Title: TG O-16:0_18:1_22:5

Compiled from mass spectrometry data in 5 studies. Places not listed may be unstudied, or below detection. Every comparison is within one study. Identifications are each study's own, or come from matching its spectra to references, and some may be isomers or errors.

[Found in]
  HEK293 cells (Homo sapiens)  1 study
  bone (Homo sapiens)  1 study
  MIA PaCa-2 cells (Homo sapiens)  1 study
  adrenal gland (Mus musculus)  1 study
  brown adipose tissue (Mus musculus)  1 study
  kidney (Mus musculus)  1 study
  testis (Mus musculus)  1 study
  liver (Mus musculus)  1 study

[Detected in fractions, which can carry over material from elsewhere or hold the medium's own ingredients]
  heart, mitochondria (Mus musculus)  1 study